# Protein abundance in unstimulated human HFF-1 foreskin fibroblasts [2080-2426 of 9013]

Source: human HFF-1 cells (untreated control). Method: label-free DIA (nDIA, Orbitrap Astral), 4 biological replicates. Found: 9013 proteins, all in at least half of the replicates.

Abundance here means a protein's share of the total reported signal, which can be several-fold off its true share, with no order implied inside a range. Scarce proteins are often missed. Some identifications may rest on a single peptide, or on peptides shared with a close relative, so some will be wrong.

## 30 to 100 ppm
• ABCF2 ATP-binding cassette sub-family F member 2 [Q9UG63]
• ABI2 Abl interactor 2 [Q9NYB9]
• ACACA Acetyl-CoA carboxylase 1 [Q13085]
• ACOX1 Peroxisomal acyl-coenzyme A oxidase 1 [Q15067]
• ACTR10 Actin-related protein 10 [Q9NZ32]
• ACY1 Aminoacylase-1 [Q03154]
• ADH1C Alcohol dehydrogenase 1C [P00326]
• AK5 Adenylate kinase isoenzyme 5 [Q9Y6K8]
• ALDH3A2 Aldehyde dehydrogenase family 3 member A2 [P51648]
• ANO10 Anoctamin-10 [Q9NW15]
• APOL2 Apolipoprotein L2 [Q9BQE5]
• APOO MICOS complex subunit MIC26 [Q9BUR5]
• APP Amyloid-beta precursor protein [P05067]
• ARL8A ADP-ribosylation factor-like protein 8A [Q96BM9]
• ARMCX2 Armadillo repeat-containing X-linked protein 2 [Q7L311]
• ARMCX3 Armadillo repeat-containing X-linked protein 3 [Q9UH62]
• ASCC2 Activating signal cointegrator 1 complex subunit 2 [Q9H1I8]
• ASCC3 Activating signal cointegrator 1 complex subunit 3 [Q8N3C0]
• ASL Argininosuccinate lyase [P04424]
• ATAD3B ATPase family AAA domain-containing protein 3B [Q5T9A4]
• ATP13A1 Endoplasmic reticulum transmembrane helix translocase [Q9HD20]
• ATP6V0A1 V-type proton ATPase 116 kDa subunit a 1 [Q93050]
• ATP6V1B1 V-type proton ATPase subunit B, kidney isoform [P15313]
• ATP6V1C1 V-type proton ATPase subunit C 1 [P21283]
• ATXN10 Ataxin-10 [Q9UBB4]
• BCL10 B-cell lymphoma/leukemia 10 [O95999]
• BCL2L1 Bcl-2-like protein 1 [Q07817]
• BDH2 Dehydrogenase/reductase SDR family member 6 [Q9BUT1]
• BIN1 Myc box-dependent-interacting protein 1 [O00499]
• BTF3L4 Transcription factor BTF3 homolog 4 [Q96K17]
• C11orf68 UPF0696 protein C11orf68 [Q9H3H3]
• CARM1 Histone-arginine methyltransferase CARM1 [Q86X55]
• CCDC22 Coiled-coil domain-containing protein 22 [O60826]
• CCDC50 Coiled-coil domain-containing protein 50 [Q8IVM0]
• CCDC93 Coiled-coil domain-containing protein 93 [Q567U6]
• CCS Copper chaperone for superoxide dismutase [O14618]
• CDC42BPB Serine/threonine-protein kinase MRCK beta [Q9Y5S2]
• CDC5L Cell division cycle 5-like protein [Q99459]
• CDK1 Cyclin-dependent kinase 1 [P06493]
• CDK5RAP3 CDK5 regulatory subunit-associated protein 3 [Q96JB5]
• CEMIP Cell migration-inducing and hyaluronan-binding protein [Q8WUJ3]
• CFDP1 Craniofacial development protein 1 [Q9UEE9]
• CHCHD1 Small ribosomal subunit protein mS37 [Q96BP2]
• CHMP1A Charged multivesicular body protein 1a [Q9HD42]
• CLPX ATP-dependent clpX-like chaperone, mitochondrial [O76031]
• CNOT2 CCR4-NOT transcription complex subunit 2 [Q9NZN8]
• CNOT9 CCR4-NOT transcription complex subunit 9 [Q92600]
• COA3 Cytochrome c oxidase assembly factor 3 homolog, mitochondrial [Q9Y2R0]
• COASY Bifunctional coenzyme A synthase [Q13057]
• COMMD4 COMM domain-containing protein 4 [Q9H0A8]
• COPS8 COP9 signalosome complex subunit 8 [Q99627]
• CORO1A Coronin-1A [P31146]
• COX6B1 Cytochrome c oxidase subunit 6B1 [P14854]
• CPD Carboxypeptidase D [O75976]
• CPT1A Carnitine O-palmitoyltransferase 1, liver isoform [P50416]
• CRYZL1 Quinone oxidoreductase-like protein 1 [O95825]
• CSNK1D Casein kinase I isoform delta [P48730]
• CTHRC1 Collagen triple helix repeat-containing protein 1 [Q96CG8]
• CUL2 Cullin-2 [Q13617]
• CUL3 Cullin-3 [Q13618]
• CYBRD1 Plasma membrane ascorbate-dependent reductase CYBRD1 [Q53TN4]
• DAB2 Disabled homolog 2 [P98082]
• DDRGK1 DDRGK domain-containing protein 1 [Q96HY6]
• DDX18 ATP-dependent RNA helicase DDX18 [Q9NVP1]
• DENR Density-regulated protein [O43583]
• DIP2B Disco-interacting protein 2 homolog B [Q9P265]
• DIS3 Exosome complex exonuclease RRP44 [Q9Y2L1]
• DNAAF5 Dynein axonemal assembly factor 5 [Q86Y56]
• DNAJC19 Mitochondrial import inner membrane translocase subunit TIM14 [Q96DA6]
• DOCK1 Dedicator of cytokinesis protein 1 [Q14185]
• DPP7 Dipeptidyl peptidase 2 [Q9UHL4]
• DRAP1 Dr1-associated corepressor [Q14919]
• DYNLT1 Dynein light chain Tctex-type 1 [P63172]
• ECPAS Proteasome adapter and scaffold protein ECM29 [Q5VYK3]
• EFEMP2 EGF-containing fibulin-like extracellular matrix protein 2 [O95967]
• EIF2B5 Translation initiation factor eIF2B subunit epsilon [Q13144]
• EIF4E Eukaryotic translation initiation factor 4E [P06730]
• EMG1 Ribosomal RNA small subunit methyltransferase NEP1 [Q92979]
• EML3 Echinoderm microtubule-associated protein-like 3 [Q32P44]
• EPDR1 Mammalian ependymin-related protein 1 [Q9UM22]
• EPHA2 Ephrin type-A receptor 2 [P29317]
• EPN1 Epsin-1 [Q9Y6I3]
• EPN3 Epsin-3 [Q9H201]
• ERBIN Erbin [Q96RT1]
• ERC1 ELKS/Rab6-interacting/CAST family member 1 [Q8IUD2]
• ERG28 Ergosterol biosynthetic protein 28 homolog [Q9UKR5]
• ESCO1 N-acetyltransferase ESCO1 [Q5FWF5]
• EVA1A Protein eva-1 homolog A [Q9H8M9]
• EXOC6B Exocyst complex component 6B [Q9Y2D4]
• EXOSC9 Exosome complex component RRP45 [Q06265]
• FAF2 FAS-associated factor 2 [Q96CS3]
• FAHD1 Oxaloacetate tautomerase FAHD1, mitochondrial [Q6P587]
• FAM50A Protein FAM50A [Q14320]
• FBN1 Fibrillin-1 [P35555]
• FHIP2A FHF complex subunit HOOK interacting protein 2A [Q5W0V3]
• FKBP8 Peptidyl-prolyl cis-trans isomerase FKBP8 [Q14318]
• FSTL1 Follistatin-related protein 1 [Q12841]
• FTH1 Ferritin heavy chain [P02794]
• FXN Frataxin, mitochondrial [Q16595]
• GATD1 Glutamine amidotransferase-like class 1 domain-containing protein 1 [Q8NB37]
• GGCX Vitamin K-dependent gamma-carboxylase [P38435]
• GIPC1 PDZ domain-containing protein GIPC1 [O14908]
• GMPPA Mannose-1-phosphate guanylyltransferase regulatory subunit alpha [Q96IJ6]
• GNAI3 Guanine nucleotide-binding protein G(i) subunit alpha-3 [P08754]
• GNE Bifunctional UDP-N-acetylglucosamine 2-epimerase/N-acetylmannosamine kinase [Q9Y223]
• GOSR2 Golgi SNAP receptor complex member 2 [O14653]
• GPX4 Phospholipid hydroperoxide glutathione peroxidase GPX4 [P36969]
• GSDME Gasdermin-E [O60443]
• GSTM2 Glutathione S-transferase Mu 2 [P28161]
• GTF2F1 General transcription factor IIF subunit 1 [P35269]
• GUK1 Guanylate kinase [Q16774]
• HBS1L HBS1-like protein [Q9Y450]
• HCFC2 Host cell factor 2 [Q9Y5Z7]
• HECTD1 E3 ubiquitin-protein ligase HECTD1 [Q9ULT8]
• HMOX1 Heme oxygenase 1 [P09601]
• HNRNPH2 Heterogeneous nuclear ribonucleoprotein H2 [P55795]
• HOMER2 Homer protein homolog 2 [Q9NSB8]
• HSBP1 Heat shock factor-binding protein 1 [O75506]
• HSDL2 Hydroxysteroid dehydrogenase-like protein 2 [Q6YN16]
• HTT Huntingtin [P42858]
• IK Protein Red [Q13123]
• ILVBL 2-hydroxyacyl-CoA lyase 2 [A1L0T0]
• IMP3 U3 small nucleolar ribonucleoprotein protein IMP3 [Q9NV31]
• INPP5F Phosphatidylinositide phosphatase SAC2 [Q9Y2H2]
• ISYNA1 Inositol-3-phosphate synthase 1 [Q9NPH2]
• ITGA1 Integrin alpha-1 [P56199]
• ITPR3 Inositol 1,4,5-trisphosphate-gated calcium channel ITPR3 [Q14573]
• IVD Isovaleryl-CoA dehydrogenase, mitochondrial [P26440]
• KLC3 Kinesin light chain 3 [Q6P597]
• KPNA5 Importin subunit alpha-6 [O15131]
• KPNA6 Importin subunit alpha-7 [O60684]
• KRT1 Keratin, type II cytoskeletal 1 [P04264]
• LACTB Serine beta-lactamase-like protein LACTB, mitochondrial [P83111]
• LACTB2 Endoribonuclease LACTB2 [Q53H82]
• LAMB1 Laminin subunit beta-1 [P07942]
• LAMC1 Laminin subunit gamma-1 [P11047]
• LANCL2 LanC-like protein 2 [Q9NS86]
• LEMD2 LEM domain-containing protein 2 [Q8NC56]
• LIN7A Protein lin-7 homolog A [O14910]
• LMF2 Lipase maturation factor 2 [Q9BU23]
• LNPK Endoplasmic reticulum junction formation protein lunapark [Q9C0E8]
• LOXL2 Lysyl oxidase homolog 2 [Q9Y4K0]
• LPXN Leupaxin [O60711]
• LRRC40 Leucine-rich repeat-containing protein 40 [Q9H9A6]
• LRRFIP1 Leucine-rich repeat flightless-interacting protein 1 [Q32MZ4]
• LSM4 U6 snRNA-associated Sm-like protein LSm4 [Q9Y4Z0]
• LUZP1 Leucine zipper protein 1 [Q86V48]
• LYPLA2 Acyl-protein thioesterase 2 [O95372]
• MAIP1 m-AAA protease-interacting protein 1, mitochondrial [Q8WWC4]
• MAPK14 Mitogen-activated protein kinase 14 [Q16539]
• MCM5 DNA replication licensing factor MCM5 [P33992]
• MCU Calcium uniporter protein, mitochondrial [Q8NE86]
• MECP2 Methyl-CpG-binding protein 2 [P51608]
• METAP2 Methionine aminopeptidase 2 [P50579]
• MFGE8 Lactadherin [Q08431]
• MFSD1 Lysosomal dipeptide transporter MFSD1 [Q9H3U5]
• MICAL1 [F-actin]-monooxygenase MICAL1 [Q8TDZ2]
• MMAB Corrinoid adenosyltransferase MMAB [Q96EY8]
• MME Neprilysin [P08473]
• MMS19 MMS19 nucleotide excision repair protein homolog [Q96T76]
• MMUT Methylmalonyl-CoA mutase, mitochondrial [P22033]
• MON2 Protein MON2 homolog [Q7Z3U7]
• MPRIP Myosin phosphatase Rho-interacting protein [Q6WCQ1]
• MPZL1 Myelin protein zero-like protein 1 [O95297]
• MRPL1 Large ribosomal subunit protein uL1m [Q9BYD6]
• MRPL37 Large ribosomal subunit protein mL37 [Q9BZE1]
• MRPL49 Large ribosomal subunit protein mL49 [Q13405]
• MRPL57 Large ribosomal subunit protein mL63 [Q9BQC6]
• MRPS22 Small ribosomal subunit protein mS22 [P82650]
• MRTO4 mRNA turnover protein 4 homolog [Q9UKD2]
• MSH6 DNA mismatch repair protein Msh6 [P52701]
• MTOR Serine/threonine-protein kinase mTOR [P42345]
• MTX2 Metaxin-2 [O75431]
• MXRA5 Matrix-remodeling-associated protein 5 [Q9NR99]
• MYCBP c-Myc-binding protein [Q99417]
• MYO18A Unconventional myosin-XVIIIa [Q92614]
• MYO1E Unconventional myosin-Ie [Q12965]
• MYO6 Unconventional myosin-VI [Q9UM54]
• NAA10 N-alpha-acetyltransferase 10 [P41227]
• NCK1 SH2/SH3 adapter protein NCK1 [P16333]
• NDUFA10 NADH dehydrogenase [ubiquinone] 1 alpha subcomplex subunit 10, mitochondrial [O95299]
• NDUFA8 NADH dehydrogenase [ubiquinone] 1 alpha subcomplex subunit 8 [P51970]
• NDUFS8 NADH dehydrogenase [ubiquinone] iron-sulfur protein 8, mitochondrial [O00217]
• NEXN Nexilin [Q0ZGT2]
• NFYB Nuclear transcription factor Y subunit beta [P25208]
• NHERF1 Na(+)/H(+) exchange regulatory cofactor NHE-RF1 [O14745]
• NHLRC2 NHL repeat-containing protein 2 [Q8NBF2]
• NIF3L1 NIF3-like protein 1 [Q9GZT8]
• NIPSNAP1 Protein NipSnap homolog 1 [Q9BPW8]
• NOB1 RNA-binding protein NOB1 [Q9ULX3]
• NOTCH4 Neurogenic locus notch homolog protein 4 [Q99466]
• NPM3 Nucleoplasmin-3 [O75607]
• NUCKS1 Nuclear ubiquitous casein and cyclin-dependent kinase substrate 1 [Q9H1E3]
• NUDT9 ADP-ribose pyrophosphatase, mitochondrial [Q9BW91]
• NUP205 Nuclear pore complex protein Nup205 [Q92621]
• NUP214 Nuclear pore complex protein Nup214 [P35658]
• NUP88 Nuclear pore complex protein Nup88 [Q99567]
• OCC1 Overexpressed in colon carcinoma 1 protein [Q8TAD7]
• OCIAD2 OCIA domain-containing protein 2 [Q56VL3]
• OXA1L Mitochondrial inner membrane protein OXA1L [Q15070]
• P3H4 Endoplasmic reticulum protein SC65 [Q92791]
• PALS2 Protein PALS2 [Q9NZW5]
• PAWR PRKC apoptosis WT1 regulator protein [Q96IZ0]
• PCOLCE Procollagen C-endopeptidase enhancer 1 [Q15113]
• PCYT2 Ethanolamine-phosphate cytidylyltransferase [Q99447]
• PEF1 Peflin [Q9UBV8]
• PELP1 Proline-, glutamic acid- and leucine-rich protein 1 [Q8IZL8]
• PEX14 Peroxisomal membrane protein PEX14 [O75381]
• PIGK GPI-anchor transamidase [Q92643]
• PKN1 Serine/threonine-protein kinase N1 [Q16512]
• PLA2G15 Lysosomal phospholipase A and acyltransferase [Q8NCC3]
• PLPBP Pyridoxal phosphate homeostasis protein [O94903]
• PLXNB2 Plexin-B2 [O15031]
• PMPCA Mitochondrial-processing peptidase subunit alpha [Q10713]
• PNPO Pyridoxine-5'-phosphate oxidase [Q9NVS9]
• POFUT1 GDP-fucose protein O-fucosyltransferase 1 [Q9H488]
• POGLUT3 Protein O-glucosyltransferase 3 [Q7Z4H8]
• POLDIP3 Polymerase delta-interacting protein 3 [Q9BY77]
• POLR2B DNA-directed RNA polymerase II subunit RPB2 [P30876]
• POLR2E DNA-directed RNA polymerases I, II, and III subunit RPABC1 [P19388]
• PPM1F Protein phosphatase 1F [P49593]
• PPP1R2B Protein phosphatase inhibitor 2 family member B [Q6NXS1]
• PPP2CB Serine/threonine-protein phosphatase 2A catalytic subunit beta isoform [P62714]
• PPP2R5D Serine/threonine-protein phosphatase 2A 56 kDa regulatory subunit delta isoform [Q14738]
• PPP2R5E Serine/threonine-protein phosphatase 2A 56 kDa regulatory subunit epsilon isoform [Q16537]
• PPP6C Serine/threonine-protein phosphatase 6 catalytic subunit [O00743]
• PQBP1 Polyglutamine-binding protein 1 [O60828]
• PREP Prolyl endopeptidase [P48147]
• PRKCA Protein kinase C alpha type [P17252]
• PRPF31 U4/U6 small nuclear ribonucleoprotein Prp31 [Q8WWY3]
• PRPF4 U4/U6 small nuclear ribonucleoprotein Prp4 [O43172]
• PRPSAP1 Phosphoribosyl pyrophosphate synthase-associated protein 1 [Q14558]
• PRRC2A Protein PRRC2A [P48634]
• PTGIS Prostacyclin synthase [Q16647]
• PTK2 Focal adhesion kinase 1 [Q05397]
• PTP4A2 Protein tyrosine phosphatase type IVA 2 [Q12974]
• PTPN23 Tyrosine-protein phosphatase non-receptor type 23 [Q9H3S7]
• PYCR2 Pyrroline-5-carboxylate reductase 2 [Q96C36]
• PYM1 Partner of Y14 and mago [Q9BRP8]
• QPRT Nicotinate-nucleotide pyrophosphorylase [carboxylating] [Q15274]
• RAB13 Ras-related protein Rab-13 [P51153]
• RAB3D Ras-related protein Rab-3D [O95716]
• RAB6D Ras-related protein Rab-6D [Q53S08]
• RAB8A Ras-related protein Rab-8A [P61006]
• RABGGTA Geranylgeranyl transferase type-2 subunit alpha [Q92696]
• RANBP2 E3 SUMO-protein ligase RanBP2 [P49792]
• RBM17 Splicing factor 45 [Q96I25]
• RBM4B RNA-binding protein 4B [Q9BQ04]
• RBMS2 RNA-binding motif, single-stranded-interacting protein 2 [Q15434]
• RFC2 Replication factor C subunit 2 [P35250]
• RGPD8 RANBP2-like and GRIP domain-containing protein 8 [O14715]
• RHOT2 Mitochondrial Rho GTPase 2 [Q8IXI1]
• RIC8A Chaperone Ric-8A [Q9NPQ8]
• RMDN3 Regulator of microtubule dynamics protein 3 [Q96TC7]
• RNMT mRNA cap guanine-N(7) methyltransferase [O43148]
• ROCK1 Rho-associated protein kinase 1 [Q13464]
• RPE Ribulose-phosphate 3-epimerase [Q96AT9]
• RPL22L1 Ribosomal protein eL22-like [Q6P5R6]
• RPRD1B Regulation of nuclear pre-mRNA domain-containing protein 1B [Q9NQG5]
• RPS19BP1 Active regulator of SIRT1 [Q86WX3]
• RRP15 RRP15-like protein [Q9Y3B9]
• RTCA RNA 3'-terminal phosphate cyclase [O00442]
• RWDD1 RWD domain-containing protein 1 [Q9H446]
• SAP30BP SAP30-binding protein [Q9UHR5]
• SCD Stearoyl-CoA desaturase [O00767]
• SCPEP1 Retinoid-inducible serine carboxypeptidase [Q9HB40]
• SCRIB Protein scribble homolog [Q14160]
• SCYL1 N-terminal kinase-like protein [Q96KG9]
• SDCBP Syntenin-1 [O00560]
• SEC16A Protein transport protein Sec16A [O15027]
• SEC61A2 Protein transport protein Sec61 subunit alpha isoform 2 [Q9H9S3]
• SERF2 Small EDRK-rich factor 2 [P84101]
• SERPINB2 Plasminogen activator inhibitor 2 [P05120]
• SERPINE1 Plasminogen activator inhibitor 1 [P05121]
• SF3A2 Splicing factor 3A subunit 2 [Q15428]
• SF3B4 Splicing factor 3B subunit 4 [Q15427]
• SF3B5 Splicing factor 3B subunit 5 [Q9BWJ5]
• SGTA Small glutamine-rich tetratricopeptide repeat-containing protein alpha [O43765]
• SGTB Small glutamine-rich tetratricopeptide repeat-containing protein beta [Q96EQ0]
• SKP1 S-phase kinase-associated protein 1 [P63208]
• SLC12A2 Solute carrier family 12 member 2 [P55011]
• SLC25A20 Mitochondrial carnitine/acylcarnitine carrier protein [O43772]
• SLTM SAFB-like transcription modulator [Q9NWH9]
• SMAP Small acidic protein [O00193]
• SMC1A Structural maintenance of chromosomes protein 1A [Q14683]
• SMU1 WD40 repeat-containing protein SMU1 [Q2TAY7]
• SMYD5 Protein-lysine N-trimethyltransferase SMYD5 [Q6GMV2]
• SNAPIN SNARE-associated protein Snapin [O95295]
• SNRPB2 U2 small nuclear ribonucleoprotein B'' [P08579]
• SNX18 Sorting nexin-18 [Q96RF0]
• SNX27 Sorting nexin-27 [Q96L92]
• SON Protein SON [P18583]
• SORL1 Sortilin-related receptor [Q92673]
• SPAG9 C-Jun-amino-terminal kinase-interacting protein 4 [O60271]
• SRC Proto-oncogene tyrosine-protein kinase Src [P12931]
• SRPRA Signal recognition particle receptor subunit alpha [P08240]
• STAM2 Signal transducing adapter molecule 2 [O75886]
• STAT2 Signal transducer and activator of transcription 2 [P52630]
• STK25 Serine/threonine-protein kinase 25 [O00506]
• STK39 STE20/SPS1-related proline-alanine-rich protein kinase [Q9UEW8]
• STXBP1 Syntaxin-binding protein 1 [P61764]
• SUN2 SUN domain-containing protein 2 [Q9UH99]
• SYAP1 Synapse-associated protein 1 [Q96A49]
• TBC1D15 TBC1 domain family member 15 [Q8TC07]
• TBK1 Serine/threonine-protein kinase TBK1 [Q9UHD2]
• TCEA1 Transcription elongation factor A protein 1 [P23193]
• TDRD15 Tudor domain-containing protein 15 [B5MCY1]
• THOC3 THO complex subunit 3 [Q96J01]
• TIGAR Fructose-2,6-bisphosphatase TIGAR [Q9NQ88]
• TIMM9 Mitochondrial import inner membrane translocase subunit Tim9 [Q9Y5J7]
• TIPRL TIP41-like protein [O75663]
• TKFC Triokinase/FMN cyclase [Q3LXA3]
• TMEM119 Transmembrane protein 119 [Q4V9L6]
• TMEM126A Transmembrane protein 126A [Q9H061]
• TMEM214 Transmembrane protein 214 [Q6NUQ4]
• TMEM230 Transmembrane protein 230 [Q96A57]
• TMTC3 Protein O-mannosyl-transferase TMTC3 [Q6ZXV5]
• TOM1L2 TOM1-like protein 2 [Q6ZVM7]
• TOMM34 Mitochondrial import receptor subunit TOM34 [Q15785]
• TPBG Trophoblast glycoprotein [Q13641]
• TRIP11 Thyroid receptor-interacting protein 11 [Q15643]
• TRIR Telomerase RNA component interacting RNase [Q9BQ61]
• TSFM Elongation factor Ts, mitochondrial [P43897]
• TSNAX Translin-associated protein X [Q99598]
• TTC1 Tetratricopeptide repeat protein 1 [Q99614]
• UACA Uveal autoantigen with coiled-coil domains and ankyrin repeats [Q9BZF9]
• UBE2L6 Ubiquitin/ISG15-conjugating enzyme E2 L6 [O14933]
• UBE2V2 Ubiquitin-conjugating enzyme E2 variant 2 [Q15819]
• UQCR10 Cytochrome b-c1 complex subunit 9 [Q9UDW1]
• USP7 Ubiquitin carboxyl-terminal hydrolase 7 [Q93009]
• USP8 Ubiquitin carboxyl-terminal hydrolase 8 [P40818]
• USP9X Ubiquitin carboxyl-terminal hydrolase 9X [Q93008]
• VAV2 Guanine nucleotide exchange factor VAV2 [P52735]
• VPS18 Vacuolar protein sorting-associated protein 18 homolog [Q9P253]
• WBP11 WW domain-binding protein 11 [Q9Y2W2]
• WBP2 WW domain-binding protein 2 [Q969T9]
• WFS1 Wolframin [O76024]
• WIPF1 WAS/WASL-interacting protein family member 1 [O43516]
• WNK3 Serine/threonine-protein kinase WNK3 [Q9BYP7]
• XRCC1 DNA repair protein XRCC1 [P18887]
• YKT6 Synaptobrevin homolog YKT6 [O15498]
• YLPM1 YLP motif-containing protein 1 [P49750]
• ZC3H7B Zinc finger CCCH domain-containing protein 7B [Q9UGR2]
• ZFR Zinc finger RNA-binding protein [Q96KR1]
• ZMPSTE24 CAAX prenyl protease 1 homolog [O75844]
• ZNF326 DBIRD complex subunit ZNF326 [Q5BKZ1]
• ZSCAN4 Zinc finger and SCAN domain-containing protein 4 [Q8NAM6]